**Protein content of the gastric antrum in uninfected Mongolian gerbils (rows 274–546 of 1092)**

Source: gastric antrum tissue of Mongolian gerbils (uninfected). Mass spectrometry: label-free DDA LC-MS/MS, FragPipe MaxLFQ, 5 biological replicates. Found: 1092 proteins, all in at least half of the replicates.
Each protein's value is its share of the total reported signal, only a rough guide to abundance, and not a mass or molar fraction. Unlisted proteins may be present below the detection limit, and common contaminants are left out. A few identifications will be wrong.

| gene or accession | name | matched species | share (%) |
| --- | --- | --- | --- |
| XP_021501393.1 | spectrin alpha chain, non-erythrocytic 1 isoform X4 |  | 0.029 |
| XP_021504168.1 | sodium/potassium-transporting ATPase subunit alpha-1 |  | 0.029 |
| XP_021513163.1 | cytochrome P450 2S1 isoform X1 |  | 0.029 |
| XP_021495916.1 | glutathione S-transferase omega-1 |  | 0.029 |
| XP_021484455.1 | succinate dehydrogenase [ubiquinone] iron-sulfur subunit, mitochondrial |  | 0.029 |
| XP_021497303.1 | leucine-rich repeat-containing protein 59 |  | 0.029 |
| XP_021487485.1 | 60S acidic ribosomal protein P0 |  | 0.028 |
| XP_021503790.1 | very long-chain specific acyl-CoA dehydrogenase, mitochondrial isoform X1 |  | 0.028 |
| XP_021486809.1 | adenine phosphoribosyltransferase |  | 0.028 |
| XP_021508661.1 | protein phosphatase 1 regulatory subunit 12A isoform X1 |  | 0.028 |
| XP_021500122.1 | medium-chain specific acyl-CoA dehydrogenase, mitochondrial |  | 0.028 |
| XP_021511142.1 | leukotriene A-4 hydrolase |  | 0.028 |
| XP_003495161.1 | coactosin-like protein |  | 0.028 |
| XP_021487104.1 | succinate dehydrogenase [ubiquinone] flavoprotein subunit, mitochondrial |  | 0.028 |
| XP_021482556.1 | thymopoietin isoform X3 |  | 0.027 |
| XP_021491125.1 |  |  | 0.027 |
| XP_021484094.1 | chloride intracellular channel protein 6 |  | 0.027 |
| Vamp2 | Vesicle-associated membrane protein 2 | Mus musculus | 0.027 |
| XP_021517132.1 | MICOS complex subunit Mic60 |  | 0.027 |
| XP_021509873.1 | dihydrolipoyl dehydrogenase, mitochondrial |  | 0.027 |
| NP_001107212.1 | septin-7 isoform b |  | 0.027 |
| XP_021493656.1 | E3 ubiquitin-protein ligase NEDD4 isoform X1 |  | 0.027 |
| XP_021492246.1 | tubulointerstitial nephritis antigen-like |  | 0.026 |
| XP_021494560.1 | voltage-dependent anion-selective channel protein 1 |  | 0.026 |
| WP_065392557.1 | 30S ribosomal protein S13 |  | 0.026 |
| XP_021507954.1 | heterogeneous nuclear ribonucleoproteins C1/C2 isoform X1 |  | 0.026 |
| XP_021500321.1 | aspartate aminotransferase, cytoplasmic |  | 0.025 |
| XP_021514482.1 | cytochrome c1, heme protein, mitochondrial |  | 0.025 |
| XP_021489475.1 | prolargin |  | 0.025 |
| XP_021518520.1 | actin-related protein 3-like |  | 0.025 |
| XP_021508759.1 | plastin-1 |  | 0.025 |
| XP_021488044.1 | 6-phosphogluconate dehydrogenase, decarboxylating |  | 0.025 |
| XP_021488604.1 | tubulin polymerization-promoting protein family member 3 |  | 0.025 |
| XP_021518852.1 | annexin A11 |  | 0.025 |
| XP_021496824.1 | synaptic vesicle membrane protein VAT-1 homolog isoform X1 |  | 0.025 |
| NP_001006180.1 | ubiquitin-conjugating enzyme E2 L3 |  | 0.025 |
| XP_021485967.1 | 60S ribosomal protein L21-like, partial |  | 0.024 |
| XP_021507233.1 | fibronectin isoform X7 |  | 0.024 |
| XP_005361430.1 | septin-2 |  | 0.024 |
| XP_021515209.1 | 60S ribosomal protein L29-like |  | 0.024 |
| XP_021492716.1 | triosephosphate isomerase |  | 0.024 |
| HNRNPK | Heterogeneous nuclear ribonucleoprotein K | Pongo abelii | 0.024 |
| XP_021511244.1 | epoxide hydrolase 1 |  | 0.024 |
| XP_021499239.1 | non-histone chromosomal protein HMG-17 |  | 0.024 |
| XP_021513900.1 | mimecan |  | 0.024 |
| XP_021498583.1 | catenin delta-1 isoform X7 |  | 0.024 |
| XP_021497589.1 | polypyrimidine tract-binding protein 1 isoform X1 |  | 0.024 |
| XP_021515490.1 | aspartyl/asparaginyl beta-hydroxylase isoform X1 |  | 0.024 |
| XP_021489735.1 | translocon-associated protein subunit gamma |  | 0.024 |
| ACTR1A | Alpha-centractin | Canis lupus | 0.023 |
| XP_021497845.1 | vasodilator-stimulated phosphoprotein isoform X1 |  | 0.023 |
| XP_021487023.1 | sarcoplasmic/endoplasmic reticulum calcium ATPase 2 |  | 0.023 |
| XP_021520439.1 | eukaryotic translation initiation factor 3 subunit A |  | 0.023 |
| XP_021511268.1 | CDGSH iron-sulfur domain-containing protein 1 |  | 0.023 |
| XP_021504158.1 | ras suppressor protein 1 |  | 0.023 |
| NP_001012828.2 | ubiquitin-conjugating enzyme E2 N |  | 0.023 |
| XP_021511887.1 | coronin-1B |  | 0.023 |
| XP_021500086.1 | vesicle-associated membrane protein-associated protein B/C |  | 0.023 |
| XP_021482561.1 | phosphate carrier protein, mitochondrial isoform X1 |  | 0.023 |
| XP_006986315.1 | 60S ribosomal protein L13a isoform X1 |  | 0.023 |
| XP_021516088.1 | septin-11 isoform X4 |  | 0.023 |
| XP_021510744.1 | protein kinase C delta-binding protein |  | 0.023 |
| XP_021506446.1 | guanine nucleotide-binding protein |  | 0.023 |
| XP_021518273.1 | signal recognition particle subunit SRP72 |  | 0.023 |
| XP_021489794.1 | solute carrier family 12 member 2 isoform X1 |  | 0.023 |
| XP_021483272.1 | 3-hydroxyacyl-CoA dehydrogenase type-2 |  | 0.023 |
| XP_021508326.1 | glutathione S-transferase kappa 1 isoform X1 |  | 0.022 |
| XP_021516757.1 | NADH dehydrogenase [ubiquinone] iron-sulfur protein 5-like |  | 0.022 |
| XP_021502727.1 | S-formylglutathione hydrolase |  | 0.022 |
| XP_021493615.1 | coatomer subunit delta |  | 0.022 |
| XP_021510931.1 | cysteine-rich protein 2 |  | 0.022 |
| XP_021499484.1 | KN motif and ankyrin repeat domain-containing protein 2 |  | 0.022 |
| XP_021492818.1 | protein disulfide-isomerase A2 |  | 0.022 |
| XP_021493515.1 | enoyl-CoA hydratase, mitochondrial |  | 0.022 |
| XP_021518396.1 | sulfotransferase 1C2 |  | 0.022 |
| XP_021483501.1 | alpha-parvin |  | 0.022 |
| XP_021518271.1 | multifunctional protein ADE2 |  | 0.022 |
| XP_021491327.1 | cytochrome b-c1 complex subunit 2, mitochondrial |  | 0.022 |
| XP_021498492.1 | phosphatidylethanolamine-binding protein 1 |  | 0.022 |
| XP_021486451.1 | heterochromatin protein 1-binding protein 3 isoform X3 |  | 0.022 |
| XP_021503634.1 | aldehyde dehydrogenase X, mitochondrial |  | 0.022 |
| XP_021486001.1 | non-POU domain-containing octamer-binding protein-like |  | 0.022 |
| XP_021491101.1 | ras-related protein Rab-10 |  | 0.022 |
| XP_021505418.1 | neuroplastin isoform X1 |  | 0.022 |
| XP_021507431.1 | T-complex protein 1 subunit epsilon |  | 0.021 |
| XP_021501042.1 | hydroxyacyl-coenzyme A dehydrogenase, mitochondrial |  | 0.021 |
| YWHAE | 14-3-3 protein epsilon | Gallus gallus | 0.021 |
| XP_021483601.1 | NADH dehydrogenase [ubiquinone] 1 alpha subcomplex subunit 8 |  | 0.021 |
| XP_021482784.1 | cytoplasmic aconitate hydratase |  | 0.021 |
| Ppp2r1a | Serine/threonine-protein phosphatase 2A 65 kDa regulatory subunit A alpha isoform | Mus musculus | 0.021 |
| XP_021491449.1 | programmed cell death 6-interacting protein isoform X2 |  | 0.021 |
| XP_021505542.1 | creatine kinase U-type, mitochondrial |  | 0.021 |
| XP_021491065.1 | trifunctional enzyme subunit beta, mitochondrial |  | 0.02 |
| Hnrnpl | Heterogeneous nuclear ribonucleoprotein L | Rattus norvegicus | 0.02 |
| XP_021491395.1 | T-complex protein 1 subunit alpha |  | 0.02 |
| NP_001007505.1 | ras-related protein Rab-14 |  | 0.02 |
| NP_001139599.1 | clathrin heavy chain 1 |  | 0.02 |
| XP_021514240.1 | epiplakin |  | 0.02 |
| XP_021498271.1 | 4-trimethylaminobutyraldehyde dehydrogenase |  | 0.02 |
| GNB1 | Guanine nucleotide-binding protein G(I)/G(S)/G(T) subunit beta-1 | Canis lupus | 0.02 |
| XP_021508616.1 | heat shock 70 kDa protein 4L |  | 0.02 |
| XP_021500452.1 | NADH dehydrogenase [ubiquinone] 1 beta subcomplex subunit 10 |  | 0.02 |
| XP_021499770.1 | caveolin-2 |  | 0.02 |
| XP_021518148.1 | chloride intracellular channel protein 4 |  | 0.02 |
| XP_006976104.1 | proteasome subunit alpha type-7 |  | 0.02 |
| XP_021512125.1 | F-actin-capping protein subunit beta |  | 0.019 |
| Rhoa | Transforming protein RhoA | Mus musculus | 0.019 |
| XP_021488350.1 | 2-oxoglutarate dehydrogenase, mitochondrial isoform X2 |  | 0.019 |
| XP_021497473.1 | asparagine--tRNA ligase, cytoplasmic isoform X1 |  | 0.019 |
| XP_021508562.1 | NADH dehydrogenase [ubiquinone] 1 alpha subcomplex subunit 7 isoform X2 |  | 0.019 |
| XP_021511433.1 | mucin-5AC-like |  | 0.019 |
| XP_021495109.1 | sodium/potassium-transporting ATPase subunit beta-1 |  | 0.019 |
| XP_021519083.1 | integrin alpha-1, partial |  | 0.019 |
| XP_021519523.1 |  |  | 0.019 |
| XP_021500484.1 | splicing factor, proline- and glutamine-rich isoform X1 |  | 0.019 |
| XP_021501345.1 | band 4.1-like protein 2 isoform X1 |  | 0.019 |
| XP_021504692.1 | AP-2 complex subunit beta isoform X1 |  | 0.019 |
| XP_021511914.1 | electron transfer flavoprotein subunit alpha, mitochondrial |  | 0.019 |
| XP_021502150.1 | catenin alpha-1 |  | 0.019 |
| XP_021502587.1 | selenocysteine lyase isoform X2 |  | 0.019 |
| XP_021493208.1 | collagen alpha-1(IV) chain |  | 0.019 |
| XP_021494089.1 | EH domain-containing protein 1 |  | 0.019 |
| XP_021489810.1 | methylmalonate-semialdehyde dehydrogenase [acylating], mitochondrial |  | 0.019 |
| XP_021503680.1 | T-complex protein 1 subunit theta |  | 0.019 |
| XP_021484128.1 | MICOS complex subunit Mic19 |  | 0.019 |
| XP_021501909.1 | CD151 antigen |  | 0.018 |
| Ywhah | 14-3-3 protein eta | Mus musculus | 0.018 |
| XP_021518940.1 | cytochrome b-c1 complex subunit 1, mitochondrial |  | 0.018 |
| XP_021494539.1 | vacuolar protein sorting-associated protein 13C, partial |  | 0.018 |
| XP_021495374.1 | microtubule-associated protein RP/EB family member 1 |  | 0.018 |
| XP_021520537.1 | methyl-CpG-binding protein 2 isoform X1 |  | 0.018 |
| XP_021494315.1 | V-set and immunoglobulin domain-containing protein 2 |  | 0.018 |
| XP_021513946.1 | catenin beta-1 |  | 0.018 |
| XP_021499459.1 | dynamin-2 isoform X1 |  | 0.018 |
| XP_021497925.1 | atlastin-3 |  | 0.018 |
| Eif4a2 | Eukaryotic initiation factor 4A-II | Rattus norvegicus | 0.018 |
| XP_021517279.1 | probable ATP-dependent RNA helicase DDX17 isoform X1 |  | 0.018 |
| XP_021483123.1 | ATP-dependent RNA helicase DDX3X isoform X1 |  | 0.018 |
| XP_021515978.1 | rRNA 2'-O-methyltransferase fibrillarin |  | 0.018 |
| XP_003509126.1 | guanine nucleotide-binding protein subunit beta-4 |  | 0.018 |
| XP_021481952.1 | dihydropyrimidinase-related protein 3-like |  | 0.018 |
| NP_001264172.1 | 40S ribosomal protein S5 isoform 1 |  | 0.018 |
| XP_021501764.1 | protein transport protein Sec31A isoform X5 |  | 0.018 |
| Prpf19 | Pre-mRNA-processing factor 19 | Mus musculus | 0.018 |
| XP_021512120.1 | glutathione S-transferase alpha-4 |  | 0.018 |
| XP_021519537.1 | NAD(P) transhydrogenase, mitochondrial-like |  | 0.017 |
| XP_021492435.1 | KH domain-containing, RNA-binding, signal transduction-associated protein 1 |  | 0.017 |
| XP_021491446.1 | glycerol-3-phosphate dehydrogenase 1-like protein |  | 0.017 |
| XP_021487940.1 | very-long-chain enoyl-CoA reductase |  | 0.017 |
| XP_021507388.1 | NADH dehydrogenase [ubiquinone] 1 alpha subcomplex subunit 2 |  | 0.017 |
| XP_021499362.1 | alpha-adducin isoform X1 |  | 0.017 |
| XP_021504302.1 | general vesicular transport factor p115 isoform X1 |  | 0.017 |
| XP_021487496.1 | complement C3 |  | 0.017 |
| XP_004658717.1 | 60S ribosomal protein L9 |  | 0.017 |
| XP_021516650.1 | hexokinase-1 |  | 0.017 |
| XP_021487718.1 | vigilin |  | 0.017 |
| XP_021503461.1 | Golgi membrane protein 1 isoform X1 |  | 0.017 |
| XP_021500990.1 | RNA binding motif protein, X-linked-like-1 |  | 0.017 |
| XP_021486433.1 | dolichyl-diphosphooligosaccharide--protein glycosyltransferase 48 kDa subunit |  | 0.017 |
| XP_021496072.1 | branched-chain-amino-acid aminotransferase, mitochondrial |  | 0.017 |
| XP_021507521.1 | heterogeneous nuclear ribonucleoprotein U-like protein 2 |  | 0.016 |
| XP_021497943.1 | peroxiredoxin-5, mitochondrial |  | 0.016 |
| XP_021492441.1 | ras-related C3 botulinum toxin substrate 2 isoform X1 |  | 0.016 |
| XP_021489818.1 | transmembrane emp24 domain-containing protein 10 |  | 0.016 |
| XP_021500049.1 | sorting nexin-3 isoform X1 |  | 0.016 |
| XP_021500537.1 | histone H1.1 |  | 0.016 |
| XP_021488775.1 | desmoplakin isoform X1 |  | 0.016 |
| XP_021513110.1 | disintegrin and metalloproteinase domain-containing protein 10 |  | 0.016 |
| XP_021490649.1 | LIM domain and actin-binding protein 1 |  | 0.016 |
| XP_021490456.1 | NADH dehydrogenase [ubiquinone] 1 subunit C2 |  | 0.016 |
| XP_021493274.1 | succinate--CoA ligase |  | 0.016 |
| XP_021511366.1 | long-chain specific acyl-CoA dehydrogenase, mitochondrial |  | 0.016 |
| XP_021511688.1 | sarcolemmal membrane-associated protein isoform X1 |  | 0.016 |
| XP_021493090.1 | THO complex subunit 4 |  | 0.016 |
| XP_021497108.1 |  |  | 0.016 |
| WP_079866251.1 | 40S ribosomal protein S28 |  | 0.016 |
| XP_021501318.1 | fatty acid-binding protein, adipocyte |  | 0.016 |
| NP_001102452.2 | cofilin-2 |  | 0.016 |
| XP_021513442.1 | serpin B6-like |  | 0.016 |
| XP_021513452.1 | redox-regulatory protein FAM213A isoform X1 |  | 0.016 |
| XP_021490309.1 | myosin light chain kinase, smooth muscle isoform X2 |  | 0.016 |
| XP_021517731.1 | adipocyte plasma membrane-associated protein |  | 0.016 |
| XP_021509839.1 | protein AHNAK2 isoform X2 |  | 0.016 |
| XP_021489450.1 | protein phosphatase 1 regulatory subunit 12B-like |  | 0.016 |
| XP_021490288.1 | fibrinogen beta chain |  | 0.015 |
| XP_021515515.1 | transcription intermediary factor 1-beta |  | 0.015 |
| XP_021483678.1 | staphylococcal nuclease domain-containing protein 1-like, partial |  | 0.015 |
| XP_021491394.1 | superoxide dismutase |  | 0.015 |
| XP_021497539.1 | basigin isoform X1 |  | 0.015 |
| XP_021511542.1 | chloride intracellular channel protein 1 |  | 0.015 |
| XP_021491286.1 | endoplasmic reticulum-Golgi intermediate compartment protein 1 |  | 0.015 |
| XP_021504290.1 | aspartate--tRNA ligase, cytoplasmic |  | 0.015 |
| XP_021498829.1 | protein kinase C and casein kinase substrate in neurons protein 2 isoform X4 |  | 0.015 |
| XP_021482728.1 | pyruvate dehydrogenase E1 component subunit alpha, somatic form, mitochondrial |  | 0.015 |
| XP_021515624.1 | elongation factor 1-delta isoform X5 |  | 0.015 |
| XP_021490275.1 | NADH dehydrogenase [ubiquinone] flavoprotein 1, mitochondrial |  | 0.015 |
| XP_021517612.1 | glutathione peroxidase 1 |  | 0.015 |
| XP_021512015.1 | vesicle-associated membrane protein 3 |  | 0.015 |
| RAB11A | Ras-related protein Rab-11A | Canis lupus | 0.015 |
| RAC1 | Ras-related C3 botulinum toxin substrate 1 | Canis lupus | 0.015 |
| XP_021498774.1 | acyl-CoA synthetase family member 2, mitochondrial, partial |  | 0.015 |
| XP_021505726.1 | annexin A3 |  | 0.015 |
| XP_021513693.1 | methyltransferase-like protein 7A |  | 0.014 |
| XP_021515085.1 | lamin-B1 |  | 0.014 |
| XP_021503187.1 | supervillin isoform X8 |  | 0.014 |
| XP_021499319.1 | T-complex protein 1 subunit beta |  | 0.014 |
| XP_021507246.1 | LETM1 and EF-hand domain-containing protein 1, mitochondrial |  | 0.014 |
| XP_021503704.1 | serine/threonine-protein kinase OSR1 |  | 0.014 |
| XP_021514110.1 | carbonic anhydrase 9 |  | 0.014 |
| XP_021490291.1 | fibrinogen alpha chain |  | 0.014 |
| XP_021504887.1 | hsp90 co-chaperone Cdc37 |  | 0.014 |
| XP_021489884.1 | monocarboxylate transporter 1 |  | 0.014 |
| XP_021489229.1 | chondroitin sulfate proteoglycan 4 |  | 0.014 |
| XP_021482290.1 | 60S ribosomal protein L5 isoform X1 |  | 0.014 |
| XP_021512255.1 | staphylococcal nuclease domain-containing protein 1 |  | 0.014 |
| XP_021494974.1 |  |  | 0.014 |
| XP_021501272.1 | succinate--CoA ligase |  | 0.014 |
| Tpm2 | Tropomyosin beta chain | Rattus norvegicus | 0.014 |
| XP_021493402.1 | T-complex protein 1 subunit gamma |  | 0.014 |
| NP_001193542.1 | eIF5-mimic protein 2 |  | 0.014 |
| XP_003510184.1 | RNA-binding protein 14 isoform X1 |  | 0.014 |
| XP_006974942.1 | MOB-like protein phocein |  | 0.013 |
| XP_021507682.1 | stromal interaction molecule 1 isoform X1 |  | 0.013 |
| XP_021509779.1 | endoplasmic reticulum resident protein 44 |  | 0.013 |
| XP_021491995.1 | junctophilin-2 |  | 0.013 |
| XP_021498241.1 | echinoderm microtubule-associated protein-like 1 isoform X1 |  | 0.013 |
| XP_021491460.1 | bifunctional glutamate/proline--tRNA ligase |  | 0.013 |
| XP_021515975.1 | adenylate kinase isoenzyme 1 |  | 0.013 |
| XP_021505016.1 | heat shock protein beta-1 |  | 0.013 |
| XP_021491064.1 | trifunctional enzyme subunit alpha, mitochondrial |  | 0.013 |
| RAB2A | Ras-related protein Rab-2A | Canis lupus | 0.013 |
| WP_063516867.1 | 30S ribosomal protein S4 |  | 0.013 |
| XP_021508037.1 | splicing factor 3A subunit 1 |  | 0.013 |
| XP_021493105.1 | fatty acid synthase |  | 0.013 |
| XP_021497640.1 | importin subunit beta-1 |  | 0.013 |
| XP_021496187.1 | acetyl-coenzyme A synthetase, cytoplasmic isoform X1 |  | 0.013 |
| Phb1 | Prohibitin 1 | Mus musculus | 0.013 |
| XP_021500729.1 | cytoplasmic dynein 1 heavy chain 1 |  | 0.013 |
| Hnrnpa3 | Heterogeneous nuclear ribonucleoprotein A3 | Rattus norvegicus | 0.013 |
| XP_021492650.1 | ubiquitin carboxyl-terminal hydrolase 5 isoform X1 |  | 0.013 |
| XP_021511536.1 | valine--tRNA ligase |  | 0.013 |
| XP_021492860.1 | adenylate kinase 2, mitochondrial isoform X1 |  | 0.013 |
| XP_021494215.1 | eukaryotic translation initiation factor 4 gamma 1 isoform X1 |  | 0.013 |
| XP_021505279.1 | proteasome subunit alpha type-1 |  | 0.013 |
| XP_021507051.1 | basic leucine zipper and W2 domain-containing protein 2 |  | 0.013 |
| XP_021517331.1 | calponin-3 |  | 0.013 |
| XP_021507768.1 | heterogeneous nuclear ribonucleoprotein A1 isoform X1 |  | 0.013 |
| XP_021511464.1 | alcohol dehydrogenase class-3 |  | 0.012 |
| XP_021514944.1 | emerin |  | 0.012 |
| XP_021501889.1 | ribonuclease inhibitor isoform X1 |  | 0.012 |
| XP_021499771.1 | testin |  | 0.012 |
| XP_021499303.1 | cullin-associated NEDD8-dissociated protein 1 |  | 0.012 |
| XP_021505278.1 | coatomer subunit beta |  | 0.012 |
| XP_021502140.1 | matrin-3 isoform X1 |  | 0.012 |
| XP_021488773.1 | thioredoxin domain-containing protein 5 |  | 0.012 |
| XP_021510224.1 | laminin subunit alpha-2 |  | 0.012 |
| Syncrip | Heterogeneous nuclear ribonucleoprotein Q | Mus musculus | 0.012 |
| XP_021514705.1 | methylmalonyl-CoA mutase, mitochondrial |  | 0.012 |
| XP_021483350.1 | collagen alpha-1(XI) chain, partial |  | 0.012 |
| XP_021482884.1 | tubulin beta-6 chain |  | 0.012 |
| XP_021515737.1 | actin-related protein 2/3 complex subunit 1A |  | 0.012 |
| XP_021491210.1 | C-1-tetrahydrofolate synthase, cytoplasmic |  | 0.012 |
| XP_021509871.1 | laminin subunit beta-1 isoform X1 |  | 0.012 |
| XP_021505272.1 | NADH dehydrogenase [ubiquinone] 1 beta subcomplex subunit 8, mitochondrial |  | 0.012 |
| XP_021491401.1 | acetyl-CoA acetyltransferase, cytosolic |  | 0.012 |
| XP_021491545.1 | eukaryotic translation initiation factor 3 subunit C isoform X1 |  | 0.012 |
| XP_021491088.1 | ATP synthase subunit d, mitochondrial |  | 0.012 |
| XP_021491254.1 | lupus La protein |  | 0.012 |
| XP_021500381.1 | enoyl-CoA delta isomerase 1, mitochondrial |  | 0.012 |
| XP_021488159.1 | cadherin-1 isoform X1 |  | 0.012 |
| XP_021498494.1 | adenylyl cyclase-associated protein 2 isoform X1 |  | 0.012 |
| Rpl35a | Large ribosomal subunit protein eL33 | Mus musculus | 0.012 |
| XP_021509888.1 | dual specificity mitogen-activated protein kinase kinase 1 |  | 0.012 |